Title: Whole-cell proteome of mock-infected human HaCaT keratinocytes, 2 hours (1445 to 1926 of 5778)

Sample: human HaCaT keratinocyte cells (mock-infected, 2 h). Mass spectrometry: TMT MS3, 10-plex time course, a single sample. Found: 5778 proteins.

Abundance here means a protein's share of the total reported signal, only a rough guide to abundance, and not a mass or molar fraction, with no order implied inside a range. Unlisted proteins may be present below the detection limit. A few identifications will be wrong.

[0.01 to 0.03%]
  AAMP Angio-associated migratory cell protein
  ABCD3 ATP-binding cassette sub-family D member 3
  ACOT9 Acyl-coenzyme A thioesterase 9, mitochondrial
  ACSL4 Long-chain-fatty-acid--CoA ligase 4
  ACTL6A Actin-like protein 6A
  ACTR10 Actin-related protein 10
  ADAM10 Disintegrin and metalloproteinase domain-containing protein 10
  AFDN Afadin
  AFG2A ATPase family gene 2 protein homolog A
  AGL Glycogen debranching enzyme
  AHCYL1 S-adenosylhomocysteine hydrolase-like protein 1
  AKR1A1 Aldo-keto reductase family 1 member A1
  ALYREF THO complex subunit 4
  ANAPC7 Anaphase-promoting complex subunit 7
  ANXA11 Annexin A11
  AP1M1 AP-1 complex subunit mu-1
  AP1M2 AP-1 complex subunit mu-2
  APEH Acylamino-acid-releasing enzyme
  AQR RNA helicase aquarius
  ARAP1 Arf-GAP with Rho-GAP domain, ANK repeat and PH domain-containing protein 1
  ARFGAP2 ADP-ribosylation factor GTPase-activating protein 2
  ARFGEF1 Brefeldin A-inhibited guanine nucleotide-exchange protein 1
  ARFGEF2 Brefeldin A-inhibited guanine nucleotide-exchange protein 2
  ARFIP1 Arfaptin-1
  ARHGAP1 Rho GTPase-activating protein 1
  ARHGEF1 Rho guanine nucleotide exchange factor 1
  ARHGEF7 Rho guanine nucleotide exchange factor 7
  ARID1A AT-rich interactive domain-containing protein 1A
  ARPC5 Actin-related protein 2/3 complex subunit 5
  ARPP19 cAMP-regulated phosphoprotein 19
  ASPH Aspartyl/asparaginyl beta-hydroxylase
  ATG3 Ubiquitin-like-conjugating enzyme ATG3
  ATL2 Atlastin-2
  ATP5PF ATP synthase peripheral stalk subunit F6, mitochondrial
  ATP6V1C1 V-type proton ATPase subunit C 1
  ATXN10 Ataxin-10
  ATXN2 Ataxin-2
  BAIAP2L1 BAR/IMD domain-containing adapter protein 2-like 1
  BBX HMG box transcription factor BBX
  BCL2L2 Bcl-2-like protein 2
  BCR Breakpoint cluster region protein
  BMS1 Ribosome biogenesis protein BMS1 homolog
  BRIX1 Ribosome biogenesis protein BRX1 homolog
  BSG Basigin
  BTF3 Transcription factor BTF3
  BUB1B Mitotic checkpoint serine/threonine-protein kinase BUB1 beta
  CAMSAP2 Calmodulin-regulated spectrin-associated protein 2
  CARS2 Probable cysteine--tRNA ligase, mitochondrial
  CCDC12 Coiled-coil domain-containing protein 12
  CCDC47 PAT complex subunit CCDC47
  CD276 CD276 antigen
  CD59 CD59 glycoprotein
  CDC42BPB Serine/threonine-protein kinase MRCK beta
  CDK11B Cyclin-dependent kinase 11B
  CDK12 Cyclin-dependent kinase 12
  CDK2 Cyclin-dependent kinase 2
  CDKN2AIP CDKN2A-interacting protein
  CELF1 CUGBP Elav-like family member 1
  CEP170 Centrosomal protein of 170 kDa
  CEP43 Centrosomal protein 43
  CHD1 Chromodomain-helicase-DNA-binding protein 1
  CHD2 Chromodomain-helicase-DNA-binding protein 2
  CHD3 Chromodomain-helicase-DNA-binding protein 3
  CHEK1 Serine/threonine-protein kinase Chk1
  CHERP Calcium homeostasis endoplasmic reticulum protein
  CHMP1A Charged multivesicular body protein 1a
  CHMP2B Charged multivesicular body protein 2b
  CLINT1 Clathrin interactor 1
  CLIP2 CAP-Gly domain-containing linker protein 2
  CLPB Mitochondrial disaggregase
  CNBP CCHC-type zinc finger nucleic acid binding protein
  COASY Bifunctional coenzyme A synthase
  COBLL1 Cordon-bleu protein-like 1
  COPS3 COP9 signalosome complex subunit 3
  COPS5 COP9 signalosome complex subunit 5
  COX5B Cytochrome c oxidase subunit 5B, mitochondrial
  COX7A2L Cytochrome c oxidase subunit 7A2-like, mitochondrial
  CPNE1 Copine-1
  CPSF1 Cleavage and polyadenylation specificity factor subunit 1
  CPSF2 Cleavage and polyadenylation specificity factor subunit 2
  CPT1A Carnitine O-palmitoyltransferase 1, liver isoform
  CSK Tyrosine-protein kinase CSK
  CSNK2B Casein kinase II subunit beta
  CSTF1 Cleavage stimulation factor subunit 1
  CTTNBP2NL CTTNBP2 N-terminal-like protein
  CUL4A Cullin-4A
  CUX1 Homeobox protein cut-like 1
  CWF19L1 CWF19-like protein 1
  CWF19L2 CWF19-like protein 2
  CYP51A1 Lanosterol 14-alpha demethylase
  DARS2 Aspartate--tRNA ligase, mitochondrial
  DBT Lipoamide acyltransferase component of branched-chain alpha-keto acid dehydrogenase complex, mitochondrial
  DCTN2 Dynactin subunit 2
  DDAH1 N(G),N(G)-dimethylarginine dimethylaminohydrolase 1
  DDX31 ATP-dependent DNA helicase DDX31
  DDX39A ATP-dependent RNA helicase DDX39A
  DDX47 Probable ATP-dependent RNA helicase DDX47
  DDX54 ATP-dependent RNA helicase DDX54
  DDX56 Probable ATP-dependent RNA helicase DDX56
  DDX6 Probable ATP-dependent RNA helicase DDX6
  DHCR24 Delta(24)-sterol reductase
  DHX36 ATP-dependent DNA/RNA helicase DHX36
  DIP2B Disco-interacting protein 2 homolog B
  DLG5 Disks large homolog 5
  DNAJB12 DnaJ homolog subfamily B member 12
  DOCK9 Dedicator of cytokinesis protein 9
  DPCD Protein DPCD
  DPP9 Dipeptidyl peptidase 9
  DSC2 Desmocollin-2
  DTX3L E3 ubiquitin-protein ligase DTX3L
  EDC3 Enhancer of mRNA-decapping protein 3
  EDRF1 Erythroid differentiation-related factor 1
  EHMT1 Histone-lysine N-methyltransferase EHMT1
  EIF1AX Eukaryotic translation initiation factor 1A, X-chromosomal
  EIF2AK2 Interferon-induced, double-stranded RNA-activated protein kinase
  EIF2B1 Translation initiation factor eIF2B subunit alpha
  EIF4E Eukaryotic translation initiation factor 4E
  EIF4H Eukaryotic translation initiation factor 4H
  EMG1 Ribosomal RNA small subunit methyltransferase NEP1
  EML4 Echinoderm microtubule-associated protein-like 4
  ENO3 Beta-enolase
  EPB41L2 Band 4.1-like protein 2
  ESD S-formylglutathione hydrolase
  EXOC6B Exocyst complex component 6B
  FAM114A2 Protein FAM114A2
  FAM136A Protein FAM136A
  FAM98A Protein FAM98A
  FASTKD2 FAST kinase domain-containing protein 2, mitochondrial
  FASTKD5 FAST kinase domain-containing protein 5, mitochondrial
  FAT1 Protocadherin Fat 1
  FAT2 Protocadherin Fat 2
  FAU Ubiquitin-like FUBI-ribosomal protein eS30 fusion protein
  FBL rRNA 2'-O-methyltransferase fibrillarin
  FDXR NADPH:adrenodoxin oxidoreductase, mitochondrial
  FERMT2 Fermitin family homolog 2
  FGFBP1 Fibroblast growth factor-binding protein 1
  FKBP8 Peptidyl-prolyl cis-trans isomerase FKBP8
  FLOT1 Flotillin-1
  FNBP1 Formin-binding protein 1
  FTO Alpha-ketoglutarate-dependent dioxygenase FTO
  FUS RNA-binding protein FUS
  FXR1 RNA-binding protein FXR1
  GALNT3 Polypeptide N-acetylgalactosaminyltransferase 3
  GALNT5 Polypeptide N-acetylgalactosaminyltransferase 5
  GATAD2A Transcriptional repressor p66-alpha
  GBF1 Golgi-specific brefeldin A-resistance guanine nucleotide exchange factor 1
  GBP6 Guanylate-binding protein 6
  GCLM Glutamate--cysteine ligase regulatory subunit
  GFUS GDP-L-fucose synthase
  GIPC1 PDZ domain-containing protein GIPC1
  GLMN Glomulin
  GLO1 Lactoylglutathione lyase
  GMDS GDP-mannose 4,6 dehydratase
  GMPR2 GMP reductase 2
  GNB3 Guanine nucleotide-binding protein G(I)/G(S)/G(T) subunit beta-3
  GNL2 Nucleolar GTP-binding protein 2
  GOLGA2 Golgin subfamily A member 2
  GOLGA5 Golgin subfamily A member 5
  GOPC Golgi-associated PDZ and coiled-coil motif-containing protein
  GPATCH8 G patch domain-containing protein 8
  GRSF1 G-rich sequence factor 1
  GTF2B Transcription initiation factor IIB
  GTF2E2 Transcription initiation factor IIE subunit beta
  GTPBP10 GTP-binding protein 10
  H1-2 Histone H1.2
  HBS1L HBS1-like protein
  HERC4 Probable E3 ubiquitin-protein ligase HERC4
  HEXB Beta-hexosaminidase subunit beta
  HINT1 Adenosine 5'-monophosphoramidase HINT1
  HLA-A HLA class I histocompatibility antigen, A alpha chain
  HMGCL Hydroxymethylglutaryl-CoA lyase, mitochondrial
  HMGN3 High mobility group nucleosome-binding domain-containing protein 3
  HPRT1 Hypoxanthine-guanine phosphoribosyltransferase
  HRAS GTPase HRas
  HSD17B12 Very-long-chain 3-oxoacyl-CoA reductase
  HSPA14 Heat shock 70 kDa protein 14
  IDI1 Isopentenyl-diphosphate Delta-isomerase 1
  IGF2BP2 Insulin-like growth factor 2 mRNA-binding protein 2
  IGF2R Cation-independent mannose-6-phosphate receptor
  IL1RN Interleukin-1 receptor antagonist protein
  ILK Scaffold protein ILK
  ILKAP Integrin-linked kinase-associated serine/threonine phosphatase 2C
  IMPA1 Inositol monophosphatase 1
  IMUP Immortalization up-regulated protein
  INTS13 Integrator complex subunit 13
  IPO9 Importin-9
  ITGAV Integrin alpha-V
  IWS1 Protein IWS1 homolog
  JPT2 Jupiter microtubule associated homolog 2
  JUNB Transcription factor JunB
  KDSR 3-ketodihydrosphingosine reductase
  KIF20B Kinesin-like protein KIF20B
  KIF3A Kinesin-like protein KIF3A
  KLC4 Kinesin light chain 4
  KNSTRN Small kinetochore-associated protein
  KPNA1 Importin subunit alpha-5
  KPNA6 Importin subunit alpha-7
  KRR1 KRR1 small subunit processome component homolog
  LACTB Serine beta-lactamase-like protein LACTB, mitochondrial
  LAMC1 Laminin subunit gamma-1
  LARP7 La-related protein 7
  LAS1L Ribosomal biogenesis protein LAS1L
  LCMT1 Leucine carboxyl methyltransferase 1
  LIMS1 LIM and senescent cell antigen-like-containing domain protein 1
  LRBA Lipopolysaccharide-responsive and beige-like anchor protein
  LRPAP1 Alpha-2-macroglobulin receptor-associated protein
  MAGED2 Melanoma-associated antigen D2
  MAGOHB Protein mago nashi homolog 2
  MANF Mesencephalic astrocyte-derived neurotrophic factor
  MAP7 Ensconsin
  MAP7D1 MAP7 domain-containing protein 1
  MAPK3 Mitogen-activated protein kinase 3
  MAPRE3 Microtubule-associated protein RP/EB family member 3
  MBNL1 Muscleblind-like protein 1
  MCCC2 Methylcrotonoyl-CoA carboxylase beta chain, mitochondrial
  MDN1 Midasin
  ME1 NADP-dependent malic enzyme
  ME2 NAD-dependent malic enzyme, mitochondrial
  MEAK7 MTOR-associated protein MEAK7
  MFAP1 Microfibrillar-associated protein 1
  MICALL1 MICAL-like protein 1
  MICU1 Calcium uptake protein 1, mitochondrial
  MIF Macrophage migration inhibitory factor
  MIX23 Protein MIX23
  MMP14 Matrix metalloproteinase-14
  MOB1B MOB kinase activator 1B
  MPHOSPH10 U3 small nucleolar ribonucleoprotein protein MPP10
  MRPL32 Large ribosomal subunit protein bL32m
  MRPL47 Large ribosomal subunit protein uL29m
  MRPS28 Small ribosomal subunit protein bS1m
  MRPS9 Small ribosomal subunit protein uS9m
  MSH3 DNA mismatch repair protein Msh3
  MTA1 Metastasis-associated protein MTA1
  MTAP S-methyl-5'-thioadenosine phosphorylase
  MTPN Myotrophin
  MTR Methionine synthase
  N4BP1 NEDD4-binding protein 1
  NAA10 N-alpha-acetyltransferase 10
  NAA35 N-alpha-acetyltransferase 35, NatC auxiliary subunit
  NAA50 N-alpha-acetyltransferase 50
  NAPA Alpha-soluble NSF attachment protein
  NBN Nibrin
  NCAPG Condensin complex subunit 3
  NCAPH Condensin complex subunit 2
  NCBP1 Nuclear cap-binding protein subunit 1
  NDUFS1 NADH-ubiquinone oxidoreductase 75 kDa subunit, mitochondrial
  NDUFV1 NADH dehydrogenase [ubiquinone] flavoprotein 1, mitochondrial
  NEBL Nebulette
  NELFA Negative elongation factor A
  NELFE Negative elongation factor E
  NENF Neudesin
  NFKB1 Nuclear factor NF-kappa-B p105 subunit
  NMT1 Glycylpeptide N-tetradecanoyltransferase 1
  NOL10 Nucleolar protein 10
  NPTN Neuroplastin
  NRDC Nardilysin
  NSDHL Sterol-4-alpha-carboxylate 3-dehydrogenase, decarboxylating
  NUCKS1 Nuclear ubiquitous casein and cyclin-dependent kinase substrate 1
  NUP62 Nuclear pore glycoprotein p62
  NUP88 Nuclear pore complex protein Nup88
  NUSAP1 Nucleolar and spindle-associated protein 1
  NXF1 Nuclear RNA export factor 1
  OCIAD1 OCIA domain-containing protein 1
  OCIAD2 OCIA domain-containing protein 2
  OGFOD1 Prolyl 3-hydroxylase OGFOD1
  OSBPL3 Oxysterol-binding protein-related protein 3
  OTUB1 Ubiquitin thioesterase OTUB1
  OXR1 Oxidation resistance protein 1
  P3H2 Prolyl 3-hydroxylase 2
  PACS1 Phosphofurin acidic cluster sorting protein 1
  PAF1 RNA polymerase II-associated factor 1 homolog
  PALM2AKAP2 PALM2-AKAP2 fusion protein
  PALS2 Protein PALS2
  PARP9 Protein mono-ADP-ribosyltransferase PARP9
  PCDH1 Protocadherin-1
  PCF11 Pre-mRNA cleavage complex 2 protein Pcf11
  PCLAF PCNA-associated factor
  PCYT1A Choline-phosphate cytidylyltransferase A
  PDAP1 28 kDa heat- and acid-stable phosphoprotein
  PEX19 Peroxisomal biogenesis factor 19
  PFDN2 Prefoldin subunit 2
  PFDN5 Prefoldin subunit 5
  PFKFB2 6-phosphofructo-2-kinase/fructose-2,6-bisphosphatase 2
  PFKM ATP-dependent 6-phosphofructokinase, muscle type
  PGAM5 Serine/threonine-protein phosphatase PGAM5, mitochondrial
  PHAX Phosphorylated adapter RNA export protein
  PHF14 PHD finger protein 14
  PHPT1 14 kDa phosphohistidine phosphatase
  PIK3R4 Phosphoinositide 3-kinase regulatory subunit 4
  PIR Pirin
  PITPNA Phosphatidylinositol transfer protein alpha isoform
  PMPCB Mitochondrial-processing peptidase subunit beta
  PNP Purine nucleoside phosphorylase
  PODXL Podocalyxin
  POLD2 DNA polymerase delta subunit 2
  POLDIP3 Polymerase delta-interacting protein 3
  POLR1E DNA-directed RNA polymerase I subunit RPA49
  POLR1G DNA-directed RNA polymerase I subunit RPA34
  PPFIBP1 Liprin-beta-1
  PPIH Peptidyl-prolyl cis-trans isomerase H
  PPIL1 Peptidyl-prolyl cis-trans isomerase-like 1
  PPIL4 Peptidyl-prolyl cis-trans isomerase-like 4
  PPP1CC Serine/threonine-protein phosphatase PP1-gamma catalytic subunit
  PPP1R8 Nuclear inhibitor of protein phosphatase 1
  PPP2R2B Serine/threonine-protein phosphatase 2A 55 kDa regulatory subunit B beta isoform
  PPP2R5D Serine/threonine-protein phosphatase 2A 56 kDa regulatory subunit delta isoform
  PPP3CA Protein phosphatase 3 catalytic subunit alpha
  PPP4R3A Serine/threonine-protein phosphatase 4 regulatory subunit 3A
  PPWD1 Peptidylprolyl isomerase domain and WD repeat-containing protein 1
  PREPL Prolyl endopeptidase-like
  PRIM2 DNA primase large subunit
  PRKACA cAMP-dependent protein kinase catalytic subunit alpha
  PRKAR1B cAMP-dependent protein kinase type I-beta regulatory subunit
  PRKAR2A cAMP-dependent protein kinase type II-alpha regulatory subunit
  PRMT3 Protein arginine N-methyltransferase 3
  PRRC1 Protein PRRC1
  PSIP1 PC4 and SFRS1-interacting protein
  PSMB1 Proteasome subunit beta type-1
  PSMB2 Proteasome subunit beta type-2
  PSMB4 Proteasome subunit beta type-4
  PSMD10 26S proteasome non-ATPase regulatory subunit 10
  PSMD5 26S proteasome non-ATPase regulatory subunit 5
  PSMD8 26S proteasome non-ATPase regulatory subunit 8
  PSMD9 26S proteasome non-ATPase regulatory subunit 9
  PSME3 Proteasome activator complex subunit 3
  PSMF1 Proteasome inhibitor PI31 subunit
  PTK2 Focal adhesion kinase 1
  PTK7 Inactive tyrosine-protein kinase 7
  PTPA Serine/threonine-protein phosphatase 2A activator
  PURA Transcriptional activator protein Pur-alpha
  PWP2 Periodic tryptophan protein 2 homolog
  RAB18 Ras-related protein Rab-18
  RAB1A Ras-related protein Rab-1A
  RAB5C Ras-related protein Rab-5C
  RAC1 Ras-related C3 botulinum toxin substrate 1
  RAP1GDS1 Rap1 GTPase-GDP dissociation stimulator 1
  RCN2 Reticulocalbin-2
  REPS1 RalBP1-associated Eps domain-containing protein 1
  RETSAT All-trans-retinol 13,14-reductase
  REXO4 RNA exonuclease 4
  RFC1 Replication factor C subunit 1
  RFC5 Replication factor C subunit 5
  RMDN1 Regulator of microtubule dynamics protein 1
  RMDN3 Regulator of microtubule dynamics protein 3
  RPL22 Large ribosomal subunit protein eL22
  RPL36 Large ribosomal subunit protein eL36
  RPRD2 Regulation of nuclear pre-mRNA domain-containing protein 2
  RPS6KA4 Ribosomal protein S6 kinase alpha-4
  RRP9 U3 small nucleolar RNA-interacting protein 2
  RRS1 Ribosome biogenesis regulatory protein homolog
  RTCA RNA 3'-terminal phosphate cyclase
  RTKN Rhotekin
  S100A14 Protein S100-A14
  SACM1L Phosphatidylinositol-3-phosphatase SAC1
  SAMHD1 Deoxynucleoside triphosphate triphosphohydrolase SAMHD1
  SBNO1 Protein strawberry notch homolog 1
  SCD Stearoyl-CoA desaturase
  SCRN1 Secernin-1
  SCYL1 N-terminal kinase-like protein
  SDF2L1 Stromal cell-derived factor 2-like protein 1
  SDF4 45 kDa calcium-binding protein
  SEC13 Protein SEC13 homolog
  SEC23A Protein transport protein Sec23A
  SEC24C Protein transport protein Sec24C
  SEC62 Translocation protein SEC62
  SEPTIN11 Septin-11
  SEPTIN8 Septin-8
  SERPINB7 Serpin B7
  SETX Probable helicase senataxin
  SF1 Splicing factor 1
  SFXN1 Sideroflexin-1
  SGPL1 Sphingosine-1-phosphate lyase 1
  SH3BP1 SH3 domain-binding protein 1
  SH3GLB1 Endophilin-B1
  SHMT1 Serine hydroxymethyltransferase, cytosolic
  SIN3A Paired amphipathic helix protein Sin3a
  SKIC2 Superkiller complex protein 2
  SLC25A22 Mitochondrial glutamate carrier 1
  SLC27A2 Long-chain fatty acid transport protein 2
  SLIRP SRA stem-loop-interacting RNA-binding protein, mitochondrial
  SLU7 Pre-mRNA-splicing factor SLU7
  SMARCD2 SWI/SNF-related matrix-associated actin-dependent regulator of chromatin subfamily D member 2
  SMARCE1 SWI/SNF-related matrix-associated actin-dependent regulator of chromatin subfamily E member 1
  SNAP23 Synaptosomal-associated protein 23
  SNAP29 Synaptosomal-associated protein 29
  SNRPA U1 small nuclear ribonucleoprotein A
  SNRPGP15 Putative small nuclear ribonucleoprotein G-like protein 15
  SNX2 Sorting nexin-2
  SNX3 Sorting nexin-3
  SOD2 Superoxide dismutase [Mn], mitochondrial
  SOX15 Transcription factor SOX-15
  SPAG7 Sperm-associated antigen 7
  SPECC1L Cytospin-A
  SPRR1A Cornifin-A
  SPTLC2 Serine palmitoyltransferase 2
  SQOR Sulfide:quinone oxidoreductase, mitochondrial
  SRI Sorcin
  SRM Spermidine synthase
  SRP19 Signal recognition particle 19 kDa protein
  SRPK1 SRSF protein kinase 1
  SRSF11 Serine/arginine-rich splicing factor 11
  SRSF2 Serine/arginine-rich splicing factor 2
  SRSF3 Serine/arginine-rich splicing factor 3
  SRSF6 Serine/arginine-rich splicing factor 6
  SRSF9 Serine/arginine-rich splicing factor 9
  ST14 Suppressor of tumorigenicity 14 protein
  STIM1 Stromal interaction molecule 1
  STK39 STE20/SPS1-related proline-alanine-rich protein kinase
  STRN Striatin
  STT3A Dolichyl-diphosphooligosaccharide--protein glycosyltransferase subunit STT3A
  STXBP2 Syntaxin-binding protein 2
  STXBP3 Syntaxin-binding protein 3
  TACC1 Transforming acidic coiled-coil-containing protein 1
  TAOK3 Serine/threonine-protein kinase TAO3
  TARDBP TAR DNA-binding protein 43
  TATDN1 Deoxyribonuclease TATDN1
  TAX1BP3 Tax1-binding protein 3
  TBCB Tubulin-folding cofactor B
  TDRD3 Tudor domain-containing protein 3
  TDRD7 Tudor domain-containing protein 7
  TERF2IP Telomeric repeat-binding factor 2-interacting protein 1
  THOC3 THO complex subunit 3
  THOC5 THO complex subunit 5
  THYN1 Thymocyte nuclear protein 1
  TIMM10 Mitochondrial import inner membrane translocase subunit Tim10
  TMCO1 Calcium load-activated calcium channel
  TMED10 Transmembrane emp24 domain-containing protein 10
  TMEM214 Transmembrane protein 214
  TMTC3 Protein O-mannosyl-transferase TMTC3
  TMX3 Protein disulfide-isomerase TMX3
  TNS4 Tensin-4
  TOX4 TOX high mobility group box family member 4
  TP53 Cellular tumor antigen p53
  TRIM16 Tripartite motif-containing protein 16
  TRIM26 Tripartite motif-containing protein 26
  TRIOBP TRIO and F-actin-binding protein
  TRIP10 Cdc42-interacting protein 4
  TRIP13 Pachytene checkpoint protein 2 homolog
  TRIP6 Thyroid receptor-interacting protein 6
  TRIT1 tRNA dimethylallyltransferase
  TRUB1 Pseudouridylate synthase TRUB1
  TSN Translin
  TST Thiosulfate sulfurtransferase
  TWF1 Twinfilin-1
  TXNDC12 Thioredoxin domain-containing protein 12
  UBA52 Ubiquitin-ribosomal protein eL40 fusion protein
  UBAP2 Ubiquitin-associated protein 2
  UBE2L3 Ubiquitin-conjugating enzyme E2 L3
  UBE3A Ubiquitin-protein ligase E3A
  UBFD1 Ubiquitin domain-containing protein UBFD1
  UBL5 Ubiquitin-like protein 5
  UBR7 Putative E3 ubiquitin-protein ligase UBR7
  UBXN4 UBX domain-containing protein 4
  UCHL3 Ubiquitin carboxyl-terminal hydrolase isozyme L3
  UPF3B Regulator of nonsense transcripts 3B
  UQCRC1 Cytochrome b-c1 complex subunit 1, mitochondrial
  USP24 Ubiquitin carboxyl-terminal hydrolase 24
  USP47 Ubiquitin carboxyl-terminal hydrolase 47
  VAT1 Synaptic vesicle membrane protein VAT-1 homolog
  VPS13A Intermembrane lipid transfer protein VPS13A
  VPS13C Intermembrane lipid transfer protein VPS13C
  VPS29 Vacuolar protein sorting-associated protein 29
  VPS4A Vacuolar protein sorting-associated protein 4A
  VPS50 Syndetin
  VSNL1 Visinin-like protein 1
  WAPL Wings apart-like protein homolog
  WASF2 Actin-binding protein WASF2
  WASHC2A WASH complex subunit 2A
  WDR12 Ribosome biogenesis protein WDR12
  WDR36 WD repeat-containing protein 36
  WDR44 WD repeat-containing protein 44
  WDR5 WD repeat-containing protein 5
  WDR82 WD repeat-containing protein 82
  WIPF2 WAS/WASL-interacting protein family member 2
  XPO7 Exportin-7
  XRCC1 DNA repair protein XRCC1
  YTHDC1 YTH domain-containing protein 1
  ZC3H15 Zinc finger CCCH domain-containing protein 15
  ZCCHC8 Zinc finger CCHC domain-containing protein 8
  ZNF207 BUB3-interacting and GLEBS motif-containing protein ZNF207
  ZPR1 Zinc finger protein ZPR1
  ZRANB2 Zinc finger Ran-binding domain-containing protein 2